## Meropenem-reactive enzymes in carbon-starved Mycobacterium abscessus ATCC 19977 lysates

Mycobacterium abscessus ATCC 19977 was held for 72 hours in a carbon-starvation medium that keeps inorganic nutrients but removes carbon sources, a model of the non-replicating, drug-tolerant state seen in persistent infection. Lysates were labeled with a biotinylated meropenem probe, enriched on streptavidin and compared with lysates processed without probe. The probe reports which beta-lactam-binding enzymes, such as penicillin-binding proteins and L,D-transpeptidases, remain active in starved cells.

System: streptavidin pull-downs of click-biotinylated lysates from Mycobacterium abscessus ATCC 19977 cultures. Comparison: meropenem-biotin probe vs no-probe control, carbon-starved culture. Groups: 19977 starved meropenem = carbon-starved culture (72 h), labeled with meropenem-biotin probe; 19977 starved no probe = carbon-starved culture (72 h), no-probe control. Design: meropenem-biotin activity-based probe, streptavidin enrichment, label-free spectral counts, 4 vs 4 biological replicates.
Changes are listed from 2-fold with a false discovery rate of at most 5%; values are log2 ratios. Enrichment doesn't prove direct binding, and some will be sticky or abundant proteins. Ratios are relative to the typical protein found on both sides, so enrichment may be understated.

Of 2312 proteins tested, 14 were enriched.

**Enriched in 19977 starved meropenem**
- MAB_3165c (L,D-transpeptidase) | +6.0, 4/4 agree
- MAB_3183c (Probable dienelactone hydrolase) | +3.1, 4/4 agree

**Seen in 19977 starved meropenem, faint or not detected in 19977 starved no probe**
- MAB_4901c (peptidoglycan glycosyltransferase) | 4/4 replicates
- MAB_0035c (Probable penicillin-binding protein PbpA) | 4/4 replicates
- MAB_4537c (LppS family protein) | 4/4 replicates
- MAB_0408c (peptidoglycan glycosyltransferase) | 4/4 replicates
- MAB_2875 (Beta-lactamase (Penicillinase)) | 4/4 replicates
- MAB_1530 (Probable conserved lipoprotein LppS) | 4/4 replicates
- MAB_0519 (Peptidase S13 (D-alanyl-D-alanine carboxypeptidase)) | 4/4 replicates
- MAB_3234 (Probable D-alanyl-D-alanine carboxypeptidase DacB) | 4/4 replicates
- MAB_4775c (L,D-transpeptidase) | 4/4 replicates
- MAB_2000 (Probable penicillin-binding membrane protein PbpB) | 4/4 replicates
- MAB_3681 (Probable penicillin-binding protein DacB1) | 4/4 replicates
- MAB_4800 (Beta-lactamase) | 4/4 replicates

Even in lysates of non-replicating bacilli the probe captures a broad set of cell-wall enzymes, including L,D-transpeptidases, PbpA, PbpB, peptidoglycan glycosyltransferases, DacB-type carboxypeptidases and beta-lactamases. The list reflects probe labeling after enrichment, not protein abundance. The six probe-labeled runs come from four cultures, so some are repeat measurements of the same culture.